**Calmodulin-regulated spectrin-associated protein 3 (Camsap3), Mus musculus [Q80VC9]**

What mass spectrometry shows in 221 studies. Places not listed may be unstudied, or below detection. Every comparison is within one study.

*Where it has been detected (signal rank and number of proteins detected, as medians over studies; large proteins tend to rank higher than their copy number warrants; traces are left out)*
• thalamus — #930 of 8800 (1 study)
• Paneth cells — #930 of 4600 (1 study)
• Paneth cells (Mus musculus with Salmonella enterica) — #940 of 4600 (1 study)
• late 1-cell embryo — #1100 of 5200 (2 studies, 780 to 1500)
• cortical neurons (Mus musculus with West Nile virus) — #1100 of 4800 (1 study)
• late 2-cell embryo — #1100 of 5200 (2 studies, 840 to 1500)
• intestinal crypts — #1100 of 4100 (1 study)
• primary neurons — #1600 of 9200 (1 study)
• oocytes — #1100 of 3700 (3 studies, 810 to 1500)
• retinal progenitor cells — #1300 of 4700 (1 study)
• CGR8 cells — #1500 of 6000 (1 study)
• MII oocytes — #1400 of 5200 (3 studies, 880 to 1500)
• hypothalamus — #1600 of 6000 (7 studies, 1200 to 3000)
• mixed forebrain culture — #1200 of 3300 (1 study)
• round spermatids — #1600 of 5200 (1 study)
• prefrontal cortex — #1600 of 5600 (4 studies, 1400 to 2600)
• cortical neurons — #1700 of 5500 (7 studies, 830 to 2600)
• olfactory bulb — #1700 of 5200 (2 studies, 950 to 2400)
• podocytes — #2000 of 7400 (1 study)
• cultured hippocampal neurons — #1600 of 4400 (1 study)
• embryo — #1800 of 5400 (2 studies, 1200 to 2300)
• cerebral cortex — #1800 of 5000 (13 studies, middle half 1600 to 2300)
• striatum — #1900 of 5700 (7 studies, 1100 to 2500)
• brain — #1900 of 5800 (32 studies, middle half 1400 to 2400)
• colon epithelial cells — #2100 of 6800 (3 studies, 1900 to 2500)
• brainstem — #1800 of 5000 (2 studies, 960 to 2700)
• hippocampal neurons — #2200 of 7300 (2 studies, 2000 to 2500)
• dentate gyrus — #1800 of 4700 (1 study)
• blastocyst — #1800 of 4400 (3 studies, 1700 to 2400)
• 1-cell embryo — #1400 of 2500 (1 study)
• frontal cortex — #2100 of 5400 (2 studies)
• gastruloids — #2200 of 5500 (1 study)
• proximal colon — #2300 of 5900 (1 study)
• midbrain — #2100 of 5100 (1 study)
• distal colon — #2300 of 6000 (1 study)
• cortex — #2200 of 5400 (2 studies, 1600 to 2800)
• ileum — #2400 of 6100 (1 study)
• submandibular gland — #1900 of 3900 (1 study)
• hippocampus — #2200 of 5000 (27 studies, middle half 1800 to 2500)
• spinal cord — #2300 of 5300 (2 studies, 2100 to 2500)
• 2-cell embryo — #1500 of 2200 (1 study)
• paw skin — #2700 of 6900 (2 studies, 2400 to 3000)
• full-grown oocytes — #1900 of 3200 (2 studies, 1100 to 2700)
• cerebellum — #2700 of 6600 (5 studies, 2100 to 3600)
• sublingual gland — #2100 of 3900 (1 study)
• stomach — #3000 of 7700 (3 studies, 2500 to 4400)
• pluripotent stem cells — #2900 of 7000 (1 study)
• colon epithelium (Mus musculus with Citrobacter rodentium) — #2800 of 6300 (1 study)
• embryonic stem cells — #2500 of 5000 (19 studies, middle half 2200 to 2900)
• mini-oocytes — #2800 of 6000 (1 study)
• pancreatic islets — #3300 of 8400 (3 studies, 3200 to 3900)
• corpus callosum — #2600 of 5100 (2 studies, 2200 to 3000)
• embryonic cerebral cortex — #2800 of 6200 (2 studies, 2800 to 2900)
• pancreatic cancer organoids — #2600 of 5100 (1 study)
• hippocampal CA pyramidal cell layer — #2200 of 3800 (1 study)
• spermatogonia — #3200 of 7300 (1 study)
• ventral tegmental area — #2100 of 3200 (1 study)
• pancreas — #3300 of 7400 (2 studies, 2800 to 3700)
• kidney tubules — #3000 of 6100 (2 studies, 2700 to 3200)
• hepatocytes — #3400 of 7700 (2 studies, 3100 to 3700)
• neural stem cells — #3100 of 6200 (2 studies, 2400 to 3800)
• neuroblastoma tumor — #3500 of 8200 (2 studies, 2300 to 4800)
• retina — #3300 of 6500 (4 studies, 2500 to 5300)
• large intestine — #3500 of 7300 (1 study)
• cortico-hippocampal neurons — #2600 of 3800 (1 study)
• intestine — #3800 of 7800 (2 studies, 3200 to 4300)
• liver — #3400 of 6400 (19 studies, middle half 2900 to 4500)
• nucleus accumbens — #3200 of 5400 (1 study)
• intestinal organoids — #3200 of 5300 (2 studies, 2900 to 3500)
• pancreatic epithelial cells — #3300 of 5400 (1 study)
• testis — #4300 of 8400 (3 studies, 3400 to 5300)
• colon — #4500 of 8800 (3 studies, 3900 to 5600)
• embryo head — #4100 of 7400 (1 study)
• kidney — #4000 of 6700 (9 studies, middle half 3700 to 4100)
• MH22a cells — #3900 of 6300 (1 study)
• glomeruli — #4900 of 9700 (1 study)
• intestinal epithelial cells — #4300 of 7300 (1 study)
• posterior presomitic mesoderm — #4400 of 7400 (1 study)
• forebrain — #4500 of 7600 (1 study)
• head — #3900 of 5800 (1 study)
• somites — #4600 of 7800 (1 study)
• dorsal root ganglion — #5000 of 8800 (2 studies, 4900 to 5100)
• lung — #5000 of 7400 (4 studies, 2700 to 6300)
• brown adipose tissue — #5200 of 7900 (1 study)
• brain endothelial cells — #4900 of 7200 (1 study)
• anterior presomitic mesoderm — #5200 of 7500 (1 study)
• MIN6 cells — #5600 of 8300 (1 study)

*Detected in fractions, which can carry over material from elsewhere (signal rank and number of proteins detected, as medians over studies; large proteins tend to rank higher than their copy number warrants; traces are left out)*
• cerebral cortex, synaptoneurosomes — #760 of 8600 (1 study)
• embryonic stem cells, chromatin — #760 of 2900 (1 study)
• brain, membranes — #1000 of 4600 (1 study)
• cortical neuron neurites, neurites — #1000 of 4500 (1 study)

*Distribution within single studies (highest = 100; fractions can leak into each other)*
• late 1-cell embryo 100, late 2-cell embryo 99, MII oocytes 95, 4-cell embryo 88, down to morula 46
• brain 100, kidney 73, liver 49
• brain 100, kidney 52, stomach 47, small intestine 46, down to lung 26
• paw skin 100, dorsal spinal cord 87, sciatic nerve 48, dorsal root ganglion 46

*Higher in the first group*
• C. rodentium-attached vs non-attached cells, wild-type infection at 6 dpi, in EpCAM+ colonic epithelial cells sorted from distal colon of C57BL/6 mice: 1.5× (n=3)
• C. rodentium-attached vs non-attached cells, CRM12 infection at 6 dpi, in EpCAM+ colonic epithelial cells sorted from distal colon of C57BL/6 mice: 1.3× (n=3)
• 48 h vs 0 h, in mouse embryonic stem cell-derived gastruloids: 1.5× (n=3)
• hepatocyte Tsc1 knockout with RagA GTP vs wild type, in livers of adult female mice after 24 h fasting: 1.5× (n=4)
• advanced NASH (fibrotic) vs normal, in liver of mice: 1.7× (n=8)
• tirapazamine-resistant subline (kept in 5 µM tirapazamine) vs parental line, in mouse MH22a hepatoma cells: 1.4× (n=3)
• E15.5 vs E14, in neocortex lysate of CD-1 mice: 2.8× (n=3)
• round spermatids vs late diplotene spermatocytes, in sorted male germ cells from mouse testis: 5.3× (n=3)

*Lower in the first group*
• blastocyst vs full-grown oocyte, in blastocysts from C57BL/6J female x PWK/PhJ male mice, cultured in vitro from 8-cell embryos vs full-grown oocytes of C57BL/6J female mice: 1.6× (n=2)
• CPT1 inhibitor vs none, both under mTOR inhibitor for 5 days, in single pre-implantation mouse embryos: 1.6× (n=4)
• serum/LIF steady state vs 2iL ground state, in mouse E14Tg2a embryonic stem cells: 2× (n=3)
• 120 h vs 0 h, in mouse embryonic stem cell-derived gastruloids: 1.8× (n=3)
• 24 h 2D culture of primary hepatocytes vs whole liver, in primary hepatocytes isolated from liver of adult male C57BL/6NTac mice and 2D-cultured vs liver of adult male C57BL/6NTac mice: 2.5× (n=8)
• Mfn2 knockout vs control, at 8 weeks, in YFP-high sorted Purkinje neurons of mice: 2.1× (n=3)
• imiquimod with vehicle gel vs vehicle gel only, in back skin of adult mice: 1.8× (n=6)

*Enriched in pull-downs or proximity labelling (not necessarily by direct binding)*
• Advillin-Cre TurboID vs Cre-negative control, both given biotin water, in streptavidin pull-downs from plantar paw skin of adult mice fed biotin water: 3× (n=9)

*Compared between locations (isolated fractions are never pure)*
• brain capillary fraction vs whole brain lysate, in Mus musculus: 1.7× lower (n=4)
• isolated brain endothelial cells vs full brain tissue, in Mus musculus: 16× lower (n=4)
• cerebellum vs frontal cortex, in Mus musculus: 1.5× lower (n=8)
• dorsal spinal cord vs dorsal root ganglia, in Mus musculus: 1.9× higher (n=6)
• BFP-positive vs reporter-negative cells, in FACS-sorted cells from mouse embryonic stem cell-derived gastruloids: 2.3× higher (n=3)
• RFP-positive vs reporter-negative cells, in FACS-sorted cells from mouse embryonic stem cell-derived gastruloids: 1.9× higher (n=3)
• kidney vs brain, in Mus musculus: 1.4× lower (n=2)
• kidney vs liver, ZT4, in Mus musculus nuclear extract: 2.2× higher (n=3)
• kidney vs liver, ZT7, in Mus musculus nuclear extract: 1.6× higher (n=3)
• kidney vs liver, ZT10, in Mus musculus nuclear extract: 2.7× higher (n=3)
• liver vs brain, in Mus musculus: 2.1× lower (n=2)
• lung vs liver, ZT7, in Mus musculus nuclear extract: 2.3× lower (n=3)

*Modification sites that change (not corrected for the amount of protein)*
• S1054 phosphorylation (Q80VC9): 72 h of epiblast-like cell induction vs untreated, in mouse embryonic stem cells (E14TG2a) differentiated towards epiblast-like cells: 6× lower (n=4)
• S1077 and/or S1083 phosphorylation (Q80VC9): 4OHT induction of cRAF-ErT2 (2 h) vs non-induced, both with DMSO, in Erk1-knockout, Erk2-null mouse embryonic stem cells expressing analogue-sensitive Erk2 Q103A and inducible cRAF-ErT2: 2× higher (n=3)
• S334 phosphorylation (Q80VC9): 4OHT induction of cRAF-ErT2 (2 h) vs non-induced, both with DMSO, in Erk1-knockout, Erk2-null mouse embryonic stem cells expressing analogue-sensitive Erk2 Q103A and inducible cRAF-ErT2: 1.7× higher (n=3)
• S334 phosphorylation (Q80VC9): 1-NM-PP1 vs DMSO pretreatment, both with 4OHT induction, in Erk1-knockout, Erk2-null mouse embryonic stem cells expressing analogue-sensitive Erk2 Q103A and inducible cRAF-ErT2: 1.3× lower (n=3)
• S347 phosphorylation (Q80VC9): 1 h of epiblast-like cell induction vs untreated, in mouse embryonic stem cells (E14TG2a) differentiated towards epiblast-like cells: 3.4× higher (n=4)
• S351 phosphorylation (Q80VC9): 72 h of epiblast-like cell induction vs untreated, in mouse embryonic stem cells (E14TG2a) differentiated towards epiblast-like cells: 3× lower (n=4)
• S362 phosphorylation (Q80VC9): 5 min of epiblast-like cell induction vs untreated, in mouse embryonic stem cells (E14TG2a) differentiated towards epiblast-like cells: 3.4× higher (n=4)
• S362 phosphorylation (Q80VC9): 1 h of epiblast-like cell induction vs untreated, in mouse embryonic stem cells (E14TG2a) differentiated towards epiblast-like cells: 2.5× higher (n=4)
• S362 phosphorylation (Q80VC9): 4OHT induction of cRAF-ErT2 (2 h) vs non-induced, both with DMSO, in Erk1-knockout, Erk2-null mouse embryonic stem cells expressing analogue-sensitive Erk2 Q103A and inducible cRAF-ErT2: 3.1× higher (n=3)
• S362 phosphorylation (Q80VC9): 1-NM-PP1 vs DMSO pretreatment, both with 4OHT induction, in Erk1-knockout, Erk2-null mouse embryonic stem cells expressing analogue-sensitive Erk2 Q103A and inducible cRAF-ErT2: 2.2× lower (n=3)
• S368 phosphorylation (Q80VC9): 72 h of epiblast-like cell induction vs untreated, in mouse embryonic stem cells (E14TG2a) differentiated towards epiblast-like cells: 3.7× lower (n=4)
• S368 phosphorylation (Q80VC9): 4OHT induction of cRAF-ErT2 (2 h) vs non-induced, both with DMSO, in Erk1-knockout, Erk2-null mouse embryonic stem cells expressing analogue-sensitive Erk2 Q103A and inducible cRAF-ErT2: 1.9× higher (n=3)
• S555 phosphorylation (Q80VC9): 5 min of epiblast-like cell induction vs untreated, in mouse embryonic stem cells (E14TG2a) differentiated towards epiblast-like cells: 3.5× higher (n=4)
• S555 phosphorylation (Q80VC9): 30 min of epiblast-like cell induction vs untreated, in mouse embryonic stem cells (E14TG2a) differentiated towards epiblast-like cells: 2.7× higher (n=4)
• S555 phosphorylation (Q80VC9): 1 h of epiblast-like cell induction vs untreated, in mouse embryonic stem cells (E14TG2a) differentiated towards epiblast-like cells: 2.7× higher (n=4)
• S555 phosphorylation (Q80VC9): 4OHT induction of cRAF-ErT2 (2 h) vs non-induced, both with DMSO, in Erk1-knockout, Erk2-null mouse embryonic stem cells expressing analogue-sensitive Erk2 Q103A and inducible cRAF-ErT2: 2.3× higher (n=3)
• S555 phosphorylation (Q80VC9): 1-NM-PP1 vs DMSO pretreatment, both with 4OHT induction, in Erk1-knockout, Erk2-null mouse embryonic stem cells expressing analogue-sensitive Erk2 Q103A and inducible cRAF-ErT2: 2.3× lower (n=3)
• S754 phosphorylation (Q80VC9): high KCl (56 mM, 5 min) vs low KCl (5.6 mM, 5 min), in cultured hippocampal neurons from mouse embryos (DIV21): 1.6× lower (n=4)
• S812 phosphorylation (Q80VC9): norepinephrine (30 min) vs untreated, in isolated pancreatic islets of mice: 1.3× higher (n=3)